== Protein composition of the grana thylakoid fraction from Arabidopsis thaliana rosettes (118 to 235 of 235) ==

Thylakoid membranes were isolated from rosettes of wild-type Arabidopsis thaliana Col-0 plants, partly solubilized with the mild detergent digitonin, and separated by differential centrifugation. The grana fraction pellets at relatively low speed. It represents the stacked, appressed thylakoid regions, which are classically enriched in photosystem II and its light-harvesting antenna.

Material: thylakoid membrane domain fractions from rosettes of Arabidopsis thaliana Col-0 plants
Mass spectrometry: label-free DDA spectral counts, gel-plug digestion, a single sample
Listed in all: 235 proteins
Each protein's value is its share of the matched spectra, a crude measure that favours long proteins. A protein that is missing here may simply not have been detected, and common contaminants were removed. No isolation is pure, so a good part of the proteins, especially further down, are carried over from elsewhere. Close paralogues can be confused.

118. HCF173, Protein HIGH CHLOROPHYLL FLUORESCENCE PHENOTYPE 173, chloroplastic [Q8W4D6]: 2000 ppm, known location: plastid and chloroplast
119. OHP2, Light-harvesting complex-like protein OHP2, chloroplastic [Q9FEC1]: 2000 ppm, known location: plastid and chloroplast
120. rpl22, Large ribosomal subunit protein uL22c [P56795]: 2000 ppm, known location: plastid and chloroplast
121. ndhM, NAD(P)H-quinone oxidoreductase subunit M, chloroplastic [Q2V2S7]: 2000 ppm, known location: plastid and chloroplast
122. SPPA, Serine protease SPPA, chloroplastic [Q9C9C0]: 2000 ppm, known location: plastid and chloroplast
123. Y3IP1, Ycf3-interacting protein 1, chloroplastic [Q9LU01]: 2000 ppm, known location: plastid and chloroplast
124. CLPC1, Chaperone protein ClpC1, chloroplastic [Q9FI56]: 2000 ppm, known location: plastid and chloroplast
125. AT9943_LOCUS5972, (thale cress) hypothetical protein [A0A7G2E8T0]: 2000 ppm
126. PAP3, Probable plastid-lipid-associated protein 3, chloroplastic [O82291]: 2000 ppm, known location: plastid and chloroplast
127. PAP12, Probable plastid-lipid-associated protein 12, chloroplastic [Q8LAP6]: 2000 ppm, known location: plastid and chloroplast
128. RPL9, Large ribosomal subunit protein bL9c [P25864]: 2000 ppm, known location: plastid and chloroplast
129. PYG7, Tetratricopeptide repeat domain-containing protein PYG7, chloroplastic [B9DHG0]: 2000 ppm, known location: plastid and chloroplast
130. PHS2, Alpha-glucan phosphorylase 2, cytosolic [Q9SD76]: 2000 ppm, known location: cytoplasm
131. CYP37, Peptidyl-prolyl cis-trans isomerase CYP37, chloroplastic [P82869]: 2000 ppm, known location: plastid and chloroplast
132. AXX17_At2g31980, RRM domain-containing protein [A0A178W0G5]: 1700 ppm
133. RPL24, Large ribosomal subunit protein uL24c [P92959]: 1700 ppm, known location: plastid and chloroplast
134. RPL29, Large ribosomal subunit protein uL29c [Q9FJP3]: 1700 ppm, known location: plastid and chloroplast
135. PSB27-1, Photosystem II repair protein PSB27-H1, chloroplastic [Q9LR64]: 1700 ppm, known location: plastid and chloroplast
136. ndhK, NAD(P)H-quinone oxidoreductase subunit K, chloroplastic [P56756]: 1700 ppm, known location: plastid and chloroplast
137. FIP, AT5g02160 [Q9FPH2]: 1700 ppm
138. LHCA5, Photosystem I chlorophyll a/b-binding protein 5, chloroplastic [Q9C639]: 1700 ppm, known location: plastid and chloroplast
139. FKBP16-4, Peptidyl-prolyl cis-trans isomerase FKBP16-4, chloroplastic [Q9SR70]: 1700 ppm, known location: plastid and chloroplast
140. GYRA, DNA gyrase subunit A, chloroplastic/mitochondrial [Q9CAF6]: 1700 ppm, known location: plastid and chloroplast
141. RH3, DEAD-box ATP-dependent RNA helicase 3, chloroplastic [Q8L7S8]: 1700 ppm, known location: plastid and chloroplast
142. CP31A, 31 kDa ribonucleoprotein, chloroplastic [Q04836]: 1700 ppm, known location: plastid and chloroplast
143. BCA1, Beta carbonic anhydrase 1, chloroplastic [P27140]: 1700 ppm, known location: plastid and chloroplast
144. GAPB, Glyceraldehyde-3-phosphate dehydrogenase GAPB, chloroplastic [P25857]: 1700 ppm, known location: plastid and chloroplast
145. AN1_LOCUS8576, (thale cress) hypothetical protein [A0A5S9X0A3]: 1700 ppm
146. HHL1, Protein HHL1, chloroplastic [Q8LDL0]: 1700 ppm, known location: plastid and chloroplast
147. rps2, Small ribosomal subunit protein uS2c [P56797]: 1700 ppm, known location: plastid and chloroplast
148. At5g35170, Adenylate kinase 5, chloroplastic [Q8VYL1]: 1700 ppm, known location: plastid and chloroplast
149. At4g02530, Thylakoid lumenal 16.5 kDa protein, chloroplastic [O22773]: 1700 ppm, known location: plastid and chloroplast
150. ndhU, NAD(P)H-quinone oxidoreductase subunit U, chloroplastic [Q84VQ4]: 1400 ppm, known location: plastid and chloroplast
151. RBCS-2B, Ribulose bisphosphate carboxylase small subunit 2B, chloroplastic [P10797]: 1400 ppm, known location: plastid and chloroplast
152. PSAE2, Photosystem I reaction center subunit IV B, chloroplastic [Q9S714]: 1400 ppm, known location: plastid and chloroplast
153. GAPA1, Glyceraldehyde-3-phosphate dehydrogenase GAPA1, chloroplastic [P25856]: 1400 ppm, known location: plastid and chloroplast
154. RPL11, Large ribosomal subunit protein uL11c [Q9MAP3]: 1400 ppm, known location: plastid and chloroplast
155. rpl14, Large ribosomal subunit protein uL14c [P56792]: 1400 ppm, known location: plastid and chloroplast
156. AOC2, Allene oxide cyclase 2, chloroplastic [Q9LS02]: 1400 ppm, known location: plastid and chloroplast
157. TUFA, Elongation factor Tu, chloroplastic [P17745]: 1400 ppm, known location: plastid and chloroplast
158. RPL21, Large ribosomal subunit protein bL21c [P51412]: 1400 ppm, known location: plastid and chloroplast
159. PSAK, Photosystem I reaction center subunit psaK, chloroplastic [Q9SUI5]: 1400 ppm, known location: plastid and chloroplast
160. PNSL2, Photosynthetic NDH subunit of lumenal location 2, chloroplastic [Q9XI73]: 1400 ppm, known location: plastid and chloroplast
161. ndhA, NAD(P)H-quinone oxidoreductase subunit 1, chloroplastic [Q37165]: 1400 ppm, known location: plastid and chloroplast
162. FLAP1, FLUCTUATING-LIGHT-ACCLIMATION protein 1, chloroplastic [Q8RWI0]: 1400 ppm, known location: plastid and chloroplast
163. PNSL3, Photosynthetic NDH subunit of lumenal location 3, chloroplastic [Q9SGH4]: 1400 ppm, known location: plastid and chloroplast
164. FLU, Protein FLUORESCENT IN BLUE LIGHT, chloroplastic [Q940U6]: 1400 ppm, known location: plastid and chloroplast
165. A1, Elongation factor 1-alpha 1 [P0DH99]: 1400 ppm, known location: cytoplasm
166. RIQ1, Wiskott-aldrich syndrome family protein, putative (DUF1118) [Q9SD79]: 1400 ppm
167. PPL1, PsbP-like protein 1, chloroplastic [P82538]: 1400 ppm, known location: plastid and chloroplast
168. rps8, Small ribosomal subunit protein uS8c [P56801]: 1400 ppm, known location: plastid and chloroplast
169. AN1_LOCUS8751, (thale cress) hypothetical protein [A0A654EWZ0]: 1400 ppm
170. At2g34460, Uncharacterized protein At2g34460, chloroplastic [Q8H124]: 1400 ppm, known location: plastid and chloroplast
171. CURT1B, Protein CURVATURE THYLAKOID 1B, chloroplastic [Q8LCA1]: 1100 ppm, known location: plastid and chloroplast
172. AXX17_At5g56610, Transmembrane protein [A0A178URW0]: 1100 ppm
173. At3g12345, (thale cress) hypothetical protein [A0A384KES6]: 1100 ppm
174. AAC1, ADP,ATP carrier protein 1, mitochondrial [P31167]: 1100 ppm, known location: mitochondrion
175. PTAC14, Protein PLASTID TRANSCRIPTIONALLY ACTIVE 14 [Q84JF5]: 1100 ppm, known location: plastid and chloroplast
176. AXX17_At2g22160, (thale cress) hypothetical protein [A0A178VTP7]: 1100 ppm
177. rpl2-A, Large ribosomal subunit protein uL2cz/uL2cy [P56791]: 1100 ppm, known location: plastid and chloroplast
178. MPH1, Protein MAINTENANCE OF PSII UNDER HIGH LIGHT 1 [Q9FL44]: 1100 ppm, known location: plastid and chloroplast
179. F14L17.11, F14L17.11 protein [Q9M9S8]: 1100 ppm
180. AT9943_LOCUS12050, (thale cress) hypothetical protein [A0A7G2EPN7]: 1100 ppm
181. RPS9, Small ribosomal subunit protein uS9c [Q9XJ27]: 1100 ppm, known location: plastid and chloroplast
182. atpI, ATP synthase subunit a, chloroplastic [P56758]: 1100 ppm, known location: plastid and chloroplast
183. VIPP1, Membrane-associated protein VIPP1, chloroplastic [O80796]: 1100 ppm, known location: plastid and chloroplast
184. CAT3, Catalase-3 [Q42547]: 1100 ppm, known location: peroxisome
185. PAP1, Probable plastid-lipid-associated protein 1, chloroplastic [O81439]: 1100 ppm, known location: plastid and chloroplast
186. psbH, Photosystem II reaction center protein H [P56780]: 1100 ppm, known location: plastid and chloroplast
187. At4g13200, Uncharacterized protein At4g13200, chloroplastic [Q8LDV3]: 1100 ppm, known location: plastid and chloroplast
188. TIC110, Protein TIC110, chloroplastic [Q8LPR9]: 1100 ppm, known location: plastid and chloroplast
189. accD, Acetyl-coenzyme A carboxylase carboxyl transferase subunit beta, chloroplastic [P56765]: 1100 ppm, known location: plastid and chloroplast
190. ndhN, NAD(P)H-quinone oxidoreductase subunit N, chloroplastic [Q9LVM2]: 1100 ppm, known location: plastid and chloroplast
191. At5g48790, (thale cress) hypothetical protein [A0A178UIU7]: 1100 ppm
192. ndhJ, NAD(P)H-quinone oxidoreductase subunit J, chloroplastic [P56754]: 1100 ppm, known location: plastid and chloroplast
193. C24_LOCUS20762, Uncharacterized protein [A0A5S9Y0X2]: 1100 ppm
194. AT9943_LOCUS11343, (thale cress) hypothetical protein [A0A7G2EMF1]: 1100 ppm
195. EGY1, Probable zinc metalloprotease EGY1, chloroplastic [Q949Y5]: 1100 ppm, known location: plastid and chloroplast
196. PPH1, Protein phosphatase 2C 57 [P49599]: 1100 ppm, known location: membrane and plastid
197. CHLG, Chlorophyll synthase, chloroplastic [Q38833]: 1100 ppm, known location: plastid and chloroplast
198. HSP70-6, Heat shock 70 kDa protein 6, chloroplastic [Q9STW6]: 1100 ppm, known location: plastid and chloroplast
199. rps4, Small ribosomal subunit protein uS4c [P56799]: 1100 ppm, known location: plastid and chloroplast
200. PLR1, Pyridoxal reductase, chloroplastic [Q56Y42]: 1100 ppm, known location: plastid and chloroplast
201. At5g47190, Large ribosomal subunit protein bL19cy [Q8RXX5]: 1100 ppm, known location: plastid and chloroplast
202. MET1, Protein MET1, chloroplastic [Q94BS2]: 1100 ppm, known location: plastid and chloroplast
203. FBA1, Fructose-bisphosphate aldolase 1, chloroplastic [Q9SJU4]: 1100 ppm, known location: plastid and chloroplast
204. At3g47070, Uncharacterized protein At3g47070 [Q94CB6]: 1100 ppm
205. F21F14.40, AT3g61870/F21F14_40 [Q9M277]: 840 ppm
206. RABE1C, Ras-related protein RABE1c [P28186]: 840 ppm, known location: Golgi and cell membrane
207. RPS10, Small ribosomal subunit protein uS10c [Q9LK61]: 840 ppm, known location: plastid and chloroplast
208. CCB1, Protein COFACTOR ASSEMBLY OF COMPLEX C SUBUNIT B CCB1, chloroplastic [Q9LSE4]: 840 ppm, known location: plastid and chloroplast
209. rps15, Small ribosomal subunit protein uS15c [P56805]: 840 ppm, known location: plastid and chloroplast
210. RPH1, Protein RESISTANCE TO PHYTOPHTHORA 1, chloroplastic [Q9ZU82]: 840 ppm, known location: plastid and chloroplast
211. ycf4, Photosystem I assembly protein Ycf4 [P56788]: 840 ppm, known location: plastid and chloroplast
212. rpoA, DNA-directed RNA polymerase subunit alpha [P56762]: 840 ppm, known location: plastid and chloroplast
213. PTAC2, Pentatricopeptide repeat-containing protein At1g74850, chloroplastic [Q9S7Q2]: 840 ppm, known location: plastid and chloroplast
214. OEP6, At3g63160 [Q9M1X3]: 840 ppm
215. At4g13500, (thale cress) hypothetical protein [A0A5S9XRX7]: 840 ppm
216. PNSB4, Photosynthetic NDH subunit of subcomplex B 4, chloroplastic [Q8RXS1]: 840 ppm, known location: plastid and chloroplast
217. CCB4, Protein COFACTOR ASSEMBLY OF COMPLEX C SUBUNIT B CCB4, chloroplastic [Q6NQK9]: 840 ppm, known location: plastid and chloroplast
218. NDHV, DUF2996 family protein [A8MR59]: 840 ppm
219. DIT2-1, Dicarboxylate transporter 2.1, chloroplastic [Q9FMF7]: 840 ppm, known location: plastid and chloroplast
220. CHL, Chloroplastic lipocalin [Q9STS7]: 840 ppm, known location: plastid and chloroplast
221. TGG1, Myrosinase 1 [P37702]: 840 ppm, known location: vacuole
222. PAP8, Probable plastid-lipid-associated protein 8, chloroplastic [Q941D3]: 840 ppm, known location: plastid and chloroplast
223. CURT1A, Protein CURVATURE THYLAKOID 1A, chloroplastic [O04616]: 840 ppm, known location: plastid and chloroplast
224. RPS16-1, Small ribosomal subunit protein bS16cy [O65686]: 840 ppm, known location: plastid and chloroplast
225. STR10, Rhodanese-like domain-containing protein 10 [Q9SR92]: 840 ppm, known location: membrane
226. At1g65230, Transmembrane protein, putative (DUF2358) [Q8L604]: 840 ppm
227. RPL18, Large ribosomal subunit protein uL18c [Q9SX68]: 840 ppm, known location: plastid and chloroplast
228. CLD1, Alpha/beta-Hydrolases superfamily protein [F4KBJ3]: 840 ppm
229. ZEP, Zeaxanthin epoxidase, chloroplastic [Q9FGC7]: 840 ppm, known location: plastid and chloroplast
230. At4g27700, Rhodanese-like domain-containing protein 14, chloroplastic [Q94A65]: 840 ppm, known location: plastid and chloroplast
231. ndhD, NAD(P)H-quinone oxidoreductase chain 4, chloroplastic [P26288]: 840 ppm, known location: plastid and chloroplast
232. AXX17_At1g48980, (thale cress) hypothetical protein [A0A178W6Q7]: 840 ppm
233. PHT2-1, Inorganic phosphate transporter 2-1, chloroplastic [Q38954]: 840 ppm, known location: plastid and chloroplast
234. RPS20, Small ribosomal subunit protein bS20c [Q9ASV6]: 840 ppm, known location: plastid and chloroplast
235. CGL160, Protein CONSERVED ONLY IN THE GREEN LINEAGE 160, chloroplastic [O82279]: 840 ppm, known location: plastid and chloroplast